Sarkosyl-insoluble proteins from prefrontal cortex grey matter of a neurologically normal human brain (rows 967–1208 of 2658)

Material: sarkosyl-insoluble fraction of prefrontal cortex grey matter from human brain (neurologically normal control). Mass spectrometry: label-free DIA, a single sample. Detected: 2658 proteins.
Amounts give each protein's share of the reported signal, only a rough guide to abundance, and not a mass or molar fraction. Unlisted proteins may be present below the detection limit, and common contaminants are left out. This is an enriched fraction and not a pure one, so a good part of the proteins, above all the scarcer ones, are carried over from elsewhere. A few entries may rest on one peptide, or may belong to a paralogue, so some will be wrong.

ADP-ribose pyrophosphatase, mitochondrial (NUDT9) [Q9BW91]: 0.012%, annotated in: mitochondrion; Atlastin-1 (ATL1) [Q8WXF7]: 0.012%, annotated in: endoplasmic reticulum and Golgi; Pleckstrin homology domain-containing family A member 2 (PLEKHA2) [Q9HB19]: 0.012%, annotated in: cytoplasm and cell membrane; FERM, ARHGEF and pleckstrin domain-containing protein 1 (FARP1) [Q9Y4F1]: 0.012%, annotated in: cell membrane and synapse; Diphosphoinositol polyphosphate phosphohydrolase 2 (NUDT4) [Q9NZJ9]: 0.012%, annotated in: cytoplasm; Coronin-7 (CORO7) [P57737]: 0.012%, annotated in: Golgi and cytoplasmic vesicle; SUMO-activating enzyme subunit 2 (UBA2) [Q9UBT2]: 0.012%, annotated in: cytoplasm and nucleus; NADH dehydrogenase [ubiquinone] iron-sulfur protein 8, mitochondrial (NDUFS8) [O00217]: 0.012%, annotated in: mitochondrion; Biliverdin reductase A (BLVRA) [P53004]: 0.012%, annotated in: cytoplasm and cytosol; Dihydropyrimidinase (DPYS) [Q14117]: 0.012%; Phosphomevalonate kinase (PMVK) [Q15126]: 0.012%, annotated in: cytoplasm and cytosol; Golgi-associated PDZ and coiled-coil motif-containing protein (GOPC) [Q9HD26]: 0.012%, annotated in: cytoplasm and Golgi; Large ribosomal subunit protein bL27m (MRPL27) [Q9P0M9]: 0.012%, annotated in: mitochondrion; Cytochrome c1, heme protein, mitochondrial (CYC1) [P08574]: 0.012%, annotated in: mitochondrion; Ras-related protein Ral-B (RALB) [P11234]: 0.012%, annotated in: cell membrane and midbody; Selenocysteine-specific elongation factor (EEFSEC) [P57772]: 0.012%, annotated in: cytoplasm and nucleus; RNA-binding protein 39 (RBM39) [Q14498]: 0.012%, annotated in: nucleus; TSC22 domain family protein 2 (TSC22D2) [O75157]: 0.012%; V-type proton ATPase subunit S1 (ATP6AP1) [Q15904]: 0.012%, annotated in: endoplasmic reticulum and cytoplasmic vesicle; Phosphatidylethanolamine-binding protein 1 (PEBP1) [P30086]: 0.012%, annotated in: cytoplasm; Septin-11 (SEPTIN11) [Q9NVA2]: 0.012%, annotated in: cytoplasm and cytoskeleton; Small ribosomal subunit protein mS31 (MRPS31) [Q92665]: 0.012%, annotated in: mitochondrion; Serine/arginine-rich splicing factor 7 (SRSF7) [Q16629]: 0.012%, annotated in: nucleus and cytoplasm; Tropomodulin-2 (TMOD2) [Q9NZR1]: 0.012%, annotated in: cytoplasm and cytoskeleton; Statherin (STATH) [P02808]: 0.012%, annotated in: secreted.
Large ribosomal subunit protein eL14 (RPL14) [P50914]: 0.012%, annotated in: cytoplasm; U5 small nuclear ribonucleoprotein 200 kDa helicase (SNRNP200) [O75643]: 0.012%, annotated in: nucleus; Inositol polyphosphate 5-phosphatase OCRL (OCRL) [Q01968]: 0.012%, annotated in: cytoplasmic vesicle and phagosome membrane; Thioredoxin-dependent peroxide reductase, mitochondrial (PRDX3) [P30048]: 0.012%, annotated in: mitochondrion and cytoplasm; NudC domain-containing protein 2 (NUDCD2) [Q8WVJ2]: 0.012%, annotated in: chromosome and centromere; RNA 3'-terminal phosphate cyclase (RTCA) [O00442]: 0.012%, annotated in: nucleus and nucleoplasm; Copine-1 (CPNE1) [Q99829]: 0.012%, annotated in: nucleus and cytoplasm; Small ribosomal subunit protein eS6 (RPS6) [P62753]: 0.012%, annotated in: cytoplasm and nucleus; Acyl-CoA dehydrogenase family member 11 (ACAD11) [Q709F0]: 0.012%, annotated in: peroxisome and mitochondrion; Cytospin-A (SPECC1L) [Q69YQ0]: 0.012%, annotated in: cytoplasm and cytoskeleton; Fibrinogen beta chain (FGB) [P02675]: 0.012%, annotated in: secreted; 4'-phosphopantetheine phosphatase (PANK4) [Q9NVE7]: 0.012%, annotated in: cytoplasm; Arf-GAP domain and FG repeat-containing protein 1 (AGFG1) [P52594]: 0.012%, annotated in: nucleus and cytoplasmic vesicle; Stromal membrane-associated protein 2 (SMAP2) [Q8WU79]: 0.012%, annotated in: cytoplasm; Calcium/calmodulin-dependent protein kinase kinase 1 (CAMKK1) [Q8N5S9]: 0.012%, annotated in: cytoplasm and nucleus; Microtubule-associated protein RP/EB family member 3 (MAPRE3) [Q9UPY8]: 0.012%, annotated in: cytoplasm and cytoskeleton; Iron-sulfur cluster assembly 2 homolog, mitochondrial (ISCA2) [Q86U28]: 0.012%, annotated in: mitochondrion; Catalase (CAT) [P04040]: 0.012%, annotated in: peroxisome; Histone H1.1 (H1-1) [Q02539]: 0.012%, annotated in: nucleus and chromosome; Protein transport protein Sec24B (SEC24B) [O95487]: 0.012%, annotated in: cytoplasmic vesicle and copii-coated vesicle membrane; Coronin-1B (CORO1B) [Q9BR76]: 0.012%, annotated in: cytoplasm and cytoskeleton; Ganglioside-induced differentiation-associated protein 1-like 1 (GDAP1L1) [Q96MZ0]: 0.012%; cAMP-dependent protein kinase type I-alpha regulatory subunit (PRKAR1A) [P10644]: 0.012%, annotated in: cell membrane; Microtubule-associated protein 1A (MAP1A) [P78559]: 0.012%, annotated in: cytoplasm and cytoskeleton; Serine/threonine-protein phosphatase 2A 55 kDa regulatory subunit B gamma isoform (PPP2R2C) [Q9Y2T4]: 0.012%.
Carbohydrate sulfotransferase 5 (CHST5) [Q9GZS9]: 0.012%, annotated in: Golgi; Synapse-associated protein 1 (SYAP1) [Q96A49]: 0.012%, annotated in: cytoplasm and perinuclear region; Short/branched chain specific acyl-CoA dehydrogenase, mitochondrial (ACADSB) [P45954]: 0.012%, annotated in: mitochondrion; Coatomer subunit gamma-1 (COPG1) [Q9Y678]: 0.012%, annotated in: cytoplasm and Golgi; Staphylococcal nuclease domain-containing protein 1 (SND1) [Q7KZF4]: 0.012%, annotated in: cytoplasm and nucleus; Immunoglobulin kappa variable 3D-11 (IGKV3D-11/IGKV3D-20/IGKV3D-7/…) [A0A0A0MRZ8]: 0.012%, annotated in: secreted and cell membrane; Mitochondrial glutamate carrier 1 (SLC25A22) [Q9H936]: 0.012%, annotated in: mitochondrion; Macrophage migration inhibitory factor (MIF) [P14174]: 0.012%, annotated in: secreted and cytoplasm; Gamma-aminobutyric acid receptor subunit beta-1 (GABRB1) [P18505]: 0.012%, annotated in: postsynaptic cell membrane and cell membrane; Serine/threonine-protein kinase DCLK2 (DCLK2) [Q8N568]: 0.012%, annotated in: cytoplasm and cytoskeleton; Plasma membrane calcium-transporting ATPase 4 (ATP2B4) [P23634]: 0.012%, annotated in: cell membrane and cell projection; ATP-dependent RNA helicase DDX3X (DDX3X) [O00571]: 0.011%, annotated in: cell membrane and nucleus; Selenoprotein H (SELENOH) [Q8IZQ5]: 0.011%; Inward rectifier potassium channel 4 (KCNJ4) [P48050]: 0.011%, annotated in: cell membrane and postsynaptic cell membrane; Twinfilin-1 (TWF1) [Q12792]: 0.011%, annotated in: cytoplasm and cytoskeleton; Pre-rRNA-processing protein TSR2 homolog (TSR2) [Q969E8]: 0.011%; Dihydropyrimidinase-related protein 5 (DPYSL5) [Q9BPU6]: 0.011%, annotated in: cytoplasm; Activated RNA polymerase II transcriptional coactivator p15 (SUB1) [P53999]: 0.011%, annotated in: nucleus; Dynein light chain 2, cytoplasmic (DYNLL2) [Q96FJ2]: 0.011%, annotated in: cytoplasm and cytoskeleton; Peptidyl-prolyl cis-trans isomerase FKBP8 (FKBP8) [Q14318]: 0.011%, annotated in: mitochondrion; Zinc fingers and homeoboxes protein 1 (ZHX1) [Q9UKY1]: 0.011%, annotated in: nucleus; Sorbin and SH3 domain-containing protein 2 (SORBS2) [O94875]: 0.011%, annotated in: cytoplasm and perinuclear region; Peptidyl-prolyl cis-trans isomerase F, mitochondrial (PPIF) [P30405]: 0.011%, annotated in: mitochondrion; Histone deacetylase 11 (HDAC11) [Q96DB2]: 0.011%, annotated in: nucleus; Heat shock 70 kDa protein 1A (HSPA1A/HSPA1B) [P0DMV8]: 0.011%, annotated in: cytoplasm and nucleus.
Reticulon-4 (RTN4) [Q9NQC3]: 0.011%, annotated in: endoplasmic reticulum and cell membrane; Serine/threonine-protein phosphatase 2A 65 kDa regulatory subunit A alpha isoform (PPP2R1A) [P30153]: 0.011%, annotated in: cytoplasm and nucleus; DAZ-associated protein 1 (DAZAP1) [Q96EP5]: 0.011%, annotated in: cytoplasm and nucleus; Protein scribble homolog (SCRIB) [Q14160]: 0.011%, annotated in: cell membrane and cell junction; Cytochrome c (CYCS) [P99999]: 0.011%, annotated in: mitochondrion; LYR motif-containing protein 4 (LYRM4) [Q9HD34]: 0.011%, annotated in: mitochondrion and nucleus; CUGBP Elav-like family member 4 (CELF4) [Q9BZC1]: 0.011%, annotated in: nucleus and cytoplasm; Prostaglandin E synthase 2 (PTGES2) [Q9H7Z7]: 0.011%, annotated in: Golgi and cytoplasm; Arf-GAP domain and FG repeat-containing protein 2 (AGFG2) [O95081]: 0.011%; Glycogenin-1 (GYG1) [P46976]: 0.011%, annotated in: cytoplasm and nucleus; Probable E3 ubiquitin-protein ligase DTX3 (DTX3) [Q8N9I9]: 0.011%, annotated in: cytoplasm; Phosphatidylinositol 5-phosphate 4-kinase type-2 alpha (PIP4K2A) [P48426]: 0.011%, annotated in: cell membrane and nucleus; Serine hydroxymethyltransferase, mitochondrial (SHMT2) [P34897]: 0.011%, annotated in: mitochondrion and cytoplasm; Ribosome assembly protein METTL17, mitochondrial (METTL17) [Q9H7H0]: 0.011%, annotated in: mitochondrion; RNA-binding protein 15 (RBM15) [Q96T37]: 0.011%, annotated in: nucleus and nucleoplasm; Tubulin-specific chaperone D (TBCD) [Q9BTW9]: 0.011%, annotated in: cell junction and tight junction; Gamma-enolase (ENO2) [P09104]: 0.011%, annotated in: cytoplasm and cell membrane; Desmoplakin (DSP) [P15924]: 0.011%, annotated in: cell junction and desmosome; V-type proton ATPase subunit D (ATP6V1D) [Q9Y5K8]: 0.011%, annotated in: membrane and cytoplasmic vesicle; Haptoglobin (HP) [P00738]: 0.011%, annotated in: secreted; Sodium channel protein type 2 subunit alpha (SCN2A) [Q99250]: 0.011%, annotated in: cell membrane; Mitochondrial inner membrane m-AAA protease component paraplegin (SPG7) [Q9UQ90]: 0.011%, annotated in: mitochondrion; Phenylalanine--tRNA ligase beta subunit (FARSB) [Q9NSD9]: 0.011%, annotated in: cytoplasm; LETM1 domain-containing protein 1 (LETMD1) [Q6P1Q0]: 0.011%, annotated in: mitochondrion and nucleus; Plasma membrane calcium-transporting ATPase 2 (ATP2B2) [Q01814]: 0.011%, annotated in: cell membrane and synapse.
Protein-L-isoaspartate(D-aspartate) O-methyltransferase (PCMT1) [P22061]: 0.011%, annotated in: cytoplasm and cytosol; Protein angel homolog 2 (ANGEL2) [Q5VTE6]: 0.011%; Dual specificity mitogen-activated protein kinase kinase 7 (MAP2K7) [O14733]: 0.011%, annotated in: nucleus and cytoplasm; Spermine synthase (SMS) [P52788]: 0.011%; Golgi to ER traffic protein 4 homolog (GET4) [Q7L5D6]: 0.011%, annotated in: cytoplasm and cytosol; [Pyruvate dehydrogenase (acetyl-transferring)] kinase isozyme 2, mitochondrial (PDK2) [Q15119]: 0.011%, annotated in: mitochondrion; E3 ubiquitin-protein ligase NEDD4-like (NEDD4L) [Q96PU5]: 0.011%, annotated in: cytoplasm and Golgi; Coatomer subunit beta (COPB1) [P53618]: 0.011%, annotated in: cytoplasm and Golgi; Transmembrane protein 208 (TMEM208) [Q9BTX3]: 0.011%, annotated in: endoplasmic reticulum; Liprin-alpha-2 (PPFIA2) [O75334]: 0.011%, annotated in: cytoplasm and cell surface; DNA-directed RNA polymerase, mitochondrial (POLRMT) [O00411]: 0.011%, annotated in: mitochondrion; Moesin (MSN) [P26038]: 0.011%, annotated in: cell membrane and cytoplasm; Eukaryotic translation initiation factor 3 subunit I (EIF3I) [Q13347]: 0.011%, annotated in: cytoplasm; Splicing factor U2AF 35 kDa subunit (U2AF1) [Q01081]: 0.011%, annotated in: nucleus; TGF-beta-activated kinase 1 and MAP3K7-binding protein 1 (TAB1) [Q15750]: 0.011%, annotated in: cytoplasm and cytosol; Vacuolar protein sorting-associated protein 26A (VPS26A) [O75436]: 0.011%, annotated in: cytoplasm and endosome membrane; Actin-related protein 2/3 complex subunit 1A (ARPC1A) [Q92747]: 0.011%, annotated in: cytoplasm and cytoskeleton; Protein shisa-7 (SHISA7) [A6NL88]: 0.011%, annotated in: postsynaptic density membrane; Protein phosphatase 1A (PPM1A) [P35813]: 0.011%, annotated in: nucleus and cytoplasm; Fatty acid-binding protein 5 (FABP5) [Q01469]: 0.011%, annotated in: cytoplasm and nucleus; Ras and Rab interactor 1 (RIN1) [Q13671]: 0.011%, annotated in: cytoplasm and membrane; Protein unc-119 homolog A (UNC119) [Q13432]: 0.011%, annotated in: cytoplasm and cytoskeleton; ERC protein 2 (ERC2) [O15083]: 0.011%, annotated in: cytoplasm and synapse; 5-cytosine rRNA methyltransferase NSUN4 (NSUN4) [Q96CB9]: 0.011%, annotated in: mitochondrion; Transcription elongation regulator 1 (TCERG1) [O14776]: 0.011%, annotated in: nucleus.
Myelin-associated glycoprotein (MAG) [P20916]: 0.011%, annotated in: cell membrane and membrane raft; Pyruvate dehydrogenase phosphatase regulatory subunit, mitochondrial (PDPR) [Q8NCN5]: 0.011%, annotated in: mitochondrion; U6 snRNA-associated Sm-like protein LSm3 (LSM3) [P62310]: 0.011%, annotated in: nucleus; Nuclear inhibitor of protein phosphatase 1 (PPP1R8) [Q12972]: 0.011%, annotated in: nucleus and cytoplasm; RNA-binding protein 12 (RBM12) [Q9NTZ6]: 0.011%, annotated in: nucleus; Alpha-globin transcription factor CP2 (TFCP2) [Q12800]: 0.011%, annotated in: nucleus; Vacuolar protein sorting-associated protein 52 homolog (VPS52) [Q8N1B4]: 0.011%, annotated in: Golgi and endosome membrane; Synaptojanin-1 (SYNJ1) [O43426]: 0.011%, annotated in: cytoplasm and perinuclear region; Tumor protein D52 (TPD52) [P55327]: 0.011%; NFU1 iron-sulfur cluster scaffold homolog, mitochondrial (NFU1) [Q9UMS0]: 0.011%, annotated in: mitochondrion and cytoplasm; Aspartate--tRNA ligase, mitochondrial (DARS2) [Q6PI48]: 0.011%, annotated in: mitochondrion; Tyrosine-protein phosphatase non-receptor type 9 (PTPN9) [P43378]: 0.011%, annotated in: cytoplasm; Rho GTPase-activating protein 5 (ARHGAP5) [Q13017]: 0.011%, annotated in: cytoplasm and cell membrane; Ubiquitin carboxyl-terminal hydrolase 53 (USP53) [Q70EK8]: 0.011%, annotated in: cell junction and tight junction; BMP-binding endothelial regulator protein (BMPER) [Q8N8U9]: 0.011%, annotated in: secreted; Aldo-keto reductase family 1 member A1 (AKR1A1) [P14550]: 0.011%, annotated in: cytoplasm and cytosol; 60 kDa heat shock protein, mitochondrial (HSPD1) [P10809]: 0.011%, annotated in: mitochondrion; HBS1-like protein (HBS1L) [Q9Y450]: 0.011%, annotated in: cytoplasm; Phosphoglycerate kinase 1 (PGK1) [P00558]: 0.01%, annotated in: cytoplasm and cytosol; Calmodulin-regulated spectrin-associated protein 3 (CAMSAP3) [Q9P1Y5]: 0.01%, annotated in: cytoplasm and cytoskeleton; Dynein light chain roadblock-type 1 (DYNLRB1) [Q9NP97]: 0.01%, annotated in: cytoplasm and cytoskeleton; Microtubule-associated protein 1S (MAP1S) [Q66K74]: 0.01%, annotated in: nucleus and cytoplasm; Calreticulin (CALR) [P27797]: 0.01%, annotated in: endoplasmic reticulum and cytoplasm; Immunoglobulin lambda variable 6-57 (IGLV6-57) [P01721]: 0.01%, annotated in: secreted and cell membrane; Ubiquitin carboxyl-terminal hydrolase isozyme L5 (UCHL5) [Q9Y5K5]: 0.01%, annotated in: cytoplasm and nucleus.
DnaJ homolog subfamily B member 1 (DNAJB1) [P25685]: 0.01%, annotated in: cytoplasm and nucleus; Probable bifunctional dTTP/UTP pyrophosphatase/methyltransferase protein (ASMTL) [O95671]: 0.01%; Tubulin beta-4B chain (TUBB4B) [P68371]: 0.01%, annotated in: cytoplasm and cytoskeleton; Pyruvate dehydrogenase protein X component, mitochondrial (PDHX) [O00330]: 0.01%, annotated in: mitochondrion; Galectin-1 (LGALS1) [P09382]: 0.01%, annotated in: secreted and extracellular space; Inactive phospholipase C-like protein 2 (PLCL2) [Q9UPR0]: 0.01%, annotated in: cytoplasm; Programmed cell death 6-interacting protein (PDCD6IP) [Q8WUM4]: 0.01%, annotated in: cytoplasm and cytosol; Glutathione S-transferase omega-1 (GSTO1) [P78417]: 0.01%, annotated in: cytoplasm and cytosol; Aryl hydrocarbon receptor nuclear translocator 2 (ARNT2) [Q9HBZ2]: 0.01%, annotated in: nucleus; MMS19 nucleotide excision repair protein homolog (MMS19) [Q96T76]: 0.01%, annotated in: nucleus and cytoplasm; Exportin-1 (XPO1) [O14980]: 0.01%, annotated in: cytoplasm and nucleus; Leucine zipper putative tumor suppressor 1 (LZTS1) [Q9Y250]: 0.01%, annotated in: cytoplasm and cell membrane; AP-3 complex subunit mu-2 (AP3M2) [P53677]: 0.01%, annotated in: Golgi and cytoplasmic vesicle membrane; Regulating synaptic membrane exocytosis protein 1 (RIMS1) [Q86UR5]: 0.01%, annotated in: cell membrane and synapse; S-adenosylhomocysteine hydrolase-like protein 1 (AHCYL1) [O43865]: 0.01%, annotated in: endoplasmic reticulum and cytoplasm; ATP synthase F(1) complex subunit delta, mitochondrial (ATP5F1D) [P30049]: 0.01%, annotated in: mitochondrion; Adenylyl cyclase-associated protein 1 (CAP1) [Q01518]: 0.01%, annotated in: cell membrane; Dual specificity calcium/calmodulin-dependent 3',5'-cyclic nucleotide phosphodiesterase 1A (PDE1A) [P54750]: 0.01%; A-kinase anchor protein 8-like (AKAP8L) [Q9ULX6]: 0.01%, annotated in: nucleus and pml body; Mitochondrial pyruvate carrier 2 (MPC2) [O95563]: 0.01%, annotated in: mitochondrion; Segment polarity protein dishevelled homolog DVL-1 (DVL1) [O14640]: 0.01%, annotated in: cell membrane and cytoplasm; Coenzyme Q-binding protein COQ10 homolog A, mitochondrial (COQ10A) [Q96MF6]: 0.01%, annotated in: mitochondrion; Serine/threonine-protein kinase B-raf (BRAF) [P15056]: 0.01%, annotated in: nucleus and cytoplasm; Sprouty-related, EVH1 domain-containing protein 2 (SPRED2/SPRED1) [Q7Z698]: 0.01%, annotated in: cell membrane and cytoplasmic vesicle; Adenylyltransferase and sulfurtransferase MOCS3 (MOCS3) [O95396]: 0.01%, annotated in: cytoplasm and cytosol.
Syntaxin-binding protein 5 (STXBP5) [Q5T5C0]: 0.01%, annotated in: cytoplasm and cell membrane; DmX-like protein 2 (DMXL2) [Q8TDJ6]: 0.01%, annotated in: cytoplasmic vesicle and secretory vesicle; Gamma-adducin (ADD3) [Q9UEY8]: 0.01%, annotated in: cytoplasm and cytoskeleton; Target of rapamycin complex subunit LST8 (MLST8) [Q9BVC4]: 0.01%, annotated in: lysosome and cytoplasm; Small ribosomal subunit protein uS15 (RPS13) [P62277]: 0.01%, annotated in: cytoplasm and nucleus; 55 kDa erythrocyte membrane protein (MPP1) [Q00013]: 0.01%, annotated in: cell membrane and cell projection; Peptidyl-prolyl cis-trans isomerase D (PPID) [Q08752]: 0.01%, annotated in: cytoplasm and nucleus; Bromodomain adjacent to zinc finger domain protein 2A (BAZ2A) [Q9UIF9]: 0.01%, annotated in: nucleus and nucleolus; Myotrophin (MTPN) [P58546]: 0.01%, annotated in: cytoplasm and nucleus; Zinc finger RNA-binding protein (ZFR) [Q96KR1]: 0.01%, annotated in: nucleus and cytoplasm; Mesoderm-specific transcript homolog protein (MEST) [Q5EB52]: 0.01%, annotated in: endoplasmic reticulum; Spectrin beta chain, non-erythrocytic 2 (SPTBN2) [O15020]: 0.01%, annotated in: cytoplasm and cytoskeleton; RNA-binding protein FXR2 (FXR2) [P51116]: 0.01%, annotated in: cytoplasm and cytoplasmic ribonucleoprotein granule; NAD-capped RNA hydrolase NUDT12 (NUDT12) [Q9BQG2]: 0.01%, annotated in: cytoplasm and peroxisome; A-kinase anchor protein 10, mitochondrial (AKAP10) [O43572]: 0.01%, annotated in: mitochondrion and membrane; Sorting nexin-2 (SNX2) [O60749]: 0.01%, annotated in: early endosome membrane and cell projection; Adenosine 5'-monophosphoramidase HINT2 (HINT2) [Q9BX68]: 0.01%, annotated in: mitochondrion; PRA1 family protein 3 (ARL6IP5) [O75915]: 0.01%, annotated in: endoplasmic reticulum and cell membrane; Vacuolar protein sorting-associated protein 18 homolog (VPS18) [Q9P253]: 0.01%, annotated in: late endosome membrane and lysosome; 2-oxoisovalerate dehydrogenase subunit beta, mitochondrial (BCKDHB) [P21953]: 0.0099%, annotated in: mitochondrion; Large ribosomal subunit protein uL4 (RPL4) [P36578]: 0.0099%, annotated in: cytoplasm; Protein ZNF365 (ZNF365) [Q70YC5]: 0.0099%, annotated in: cytoplasm and cytoskeleton; Phosphopantothenate--cysteine ligase (PPCS) [Q9HAB8]: 0.0099%; Annexin A2 (ANXA2) [P07355]: 0.0099%, annotated in: secreted and extracellular space; Protein HTATIP2 (HTATIP2) [Q9BUP3]: 0.0099%, annotated in: cytoplasm.
HLA class I histocompatibility antigen, B alpha chain (HLA-B/HLA-H/HLA-A/…) [P01889]: 0.0099%, annotated in: cell membrane and endoplasmic reticulum; Sideroflexin-3 (SFXN3) [Q9BWM7]: 0.0099%, annotated in: mitochondrion; Aquaporin-4 (AQP4) [P55087]: 0.0099%, annotated in: cell membrane and basolateral cell membrane; Calcipressin-1 (RCAN1) [P53805]: 0.0099%; ATP-dependent RNA helicase DHX30 (DHX30) [Q7L2E3]: 0.0099%, annotated in: cytoplasm and mitochondrion; AP-1 complex subunit mu-1 (AP1M1) [Q9BXS5]: 0.0099%, annotated in: Golgi and cytoplasmic vesicle; ATPase GET3 (GET3) [O43681]: 0.0099%, annotated in: cytoplasm and endoplasmic reticulum; Protein unc-119 homolog B (UNC119B) [A6NIH7]: 0.0098%, annotated in: cell projection and cilium; ADP-ribosylation factor-like protein 6 (ARL6) [Q9H0F7]: 0.0098%, annotated in: cell projection and cilium membrane; Syntaxin-1B (STX1B) [P61266]: 0.0098%, annotated in: membrane and nucleus; Fumarate hydratase, mitochondrial (FH) [P07954]: 0.0098%, annotated in: mitochondrion and cytoplasm; ADP-ribosylation factor GTPase-activating protein 2 (ARFGAP2) [Q8N6H7]: 0.0098%, annotated in: cytoplasm and Golgi; Solute carrier family 2, facilitated glucose transporter member 3 (SLC2A3/SLC2A14) [P11169]: 0.0098%, annotated in: cell membrane and perikaryon; Fructosamine-3-kinase (FN3K) [Q9H479]: 0.0098%; HIG1 domain family member 1A, mitochondrial (HIGD1A) [Q9Y241]: 0.0098%, annotated in: mitochondrion; Large ribosomal subunit protein uL3 (RPL3) [P39023]: 0.0098%, annotated in: nucleus and nucleolus; T-complex protein 1 subunit beta (CCT2) [P78371]: 0.0098%, annotated in: cytoplasm; Rapamycin-insensitive companion of mTOR (RICTOR) [Q6R327]: 0.0098%, annotated in: cell membrane and endoplasmic reticulum; Synaptogyrin-1 (SYNGR1) [O43759]: 0.0098%, annotated in: cytoplasmic vesicle and secretory vesicle; Myeloid leukemia factor 2 (MLF2) [Q15773]: 0.0098%, annotated in: cytoplasm and nucleus; Large ribosomal subunit protein bL19m (MRPL19) [P49406]: 0.0098%, annotated in: mitochondrion; NudC domain-containing protein 3 (NUDCD3) [Q8IVD9]: 0.0098%; Transforming growth factor-beta receptor-associated protein 1 (TGFBRAP1) [Q8WUH2]: 0.0097%, annotated in: cytoplasm and early endosome; Ubiquitin-conjugating enzyme E2 D3 (UBE2D3/UBE2D2) [P61077]: 0.0097%, annotated in: cell membrane and endosome membrane; Probable E3 ubiquitin-protein ligase HECTD4 (HECTD4) [Q9Y4D8]: 0.0097%, annotated in: membrane.
Cyclin-G-associated kinase (GAK) [O14976]: 0.0097%, annotated in: cytoplasm and perinuclear region; Alanyl-tRNA editing protein Aarsd1 (AARSD1) [Q9BTE6]: 0.0097%, annotated in: cytoplasm; ATP-binding cassette sub-family D member 3 (ABCD3) [P28288]: 0.0097%, annotated in: peroxisome; Rab-like protein 3 (RABL3) [Q5HYI8]: 0.0097%; Ras-related protein Rab-6B (RAB6B) [Q9NRW1]: 0.0097%, annotated in: Golgi and endoplasmic reticulum; Eukaryotic initiation factor 4A-III (EIF4A3) [P38919]: 0.0096%, annotated in: nucleus and cytoplasm; PH and SEC7 domain-containing protein 1 (PSD) [A5PKW4]: 0.0096%, annotated in: cell membrane and cell projection; Acetyl-coenzyme A synthetase 2-like, mitochondrial (ACSS1) [Q9NUB1]: 0.0096%, annotated in: mitochondrion; Dedicator of cytokinesis protein 4 (DOCK4) [Q8N1I0]: 0.0096%, annotated in: cell membrane and cell projection; Sarcoplasmic/endoplasmic reticulum calcium ATPase 2 (ATP2A2) [P16615]: 0.0096%, annotated in: endoplasmic reticulum and sarcoplasmic reticulum membrane; Activator of 90 kDa heat shock protein ATPase homolog 1 (AHSA1) [O95433]: 0.0096%, annotated in: cytoplasm and cytosol; ELAV-like protein 1 (ELAVL1) [Q15717]: 0.0096%, annotated in: cytoplasm and nucleus; Serine/threonine-protein kinase OSR1 (OXSR1) [O95747]: 0.0096%, annotated in: cytoplasm; Aldo-keto reductase family 1 member B1 (AKR1B1) [P15121]: 0.0096%, annotated in: cytoplasm; Phytanoyl-CoA dioxygenase domain-containing protein 1 (PHYHD1) [Q5SRE7]: 0.0096%; Actin-related protein 2 (ACTR2) [P61160]: 0.0095%, annotated in: cytoplasm and cytoskeleton; p53 apoptosis effector related to PMP-22 (PERP) [Q96FX8]: 0.0095%, annotated in: cell junction and desmosome.